**Oleoyl-acyl carrier protein thioesterase 1, chloroplastic (FATA) in Arabidopsis thaliana [Q42561]**

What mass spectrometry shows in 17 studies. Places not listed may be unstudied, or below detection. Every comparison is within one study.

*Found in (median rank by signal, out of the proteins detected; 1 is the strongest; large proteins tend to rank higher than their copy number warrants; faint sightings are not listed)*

* root  #1400 of 6600 (5 studies, 580 to 2200)
* seed  #1800 of 7800 (1 study)
* shoot  #2100 of 5300 (2 studies, 1400 to 2900)
* mature pollen  #1800 of 3700 (1 study)
* cell suspension culture  #2400 of 4800 (1 study)
* dry seed  #1900 of 2800 (1 study)
* seedling  #2700 of 5800 (7 studies, 1900 to 3900)
* whole plant  #5800 of 8500 (2 studies, 4400 to 7100)

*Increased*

* 72 h white light vs 0 h (etiolated), in whole seedlings of Arabidopsis thaliana Col-0 grown 3 days in the dark: 2× (n=3)
* 96 h white light vs 0 h (etiolated), in whole seedlings of Arabidopsis thaliana Col-0 grown 3 days in the dark: 1.9× (n=3)
* nitrogen starvation vs control with nitrogen, in Arabidopsis thaliana Col-0 plants: 2.6× (n=4)
* nitrogen starvation vs control with nitrogen, in atg5 knockout, in Arabidopsis thaliana plants: 2.8× (n=4)
* nitrogen starvation vs control with nitrogen, in atg7 knockout, in Arabidopsis thaliana plants: 1.9× (n=4)
* nitrogen starvation vs control with nitrogen, in atg8 nine-gene mutant, in Arabidopsis thaliana plants: 2.5× (n=4)

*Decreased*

* carbon starvation vs control with carbon, in atg5 knockout, in Arabidopsis thaliana plants: 1.7× (n=4)
* carbon starvation vs control with carbon, in atg7 knockout, in Arabidopsis thaliana plants: 1.7× (n=4)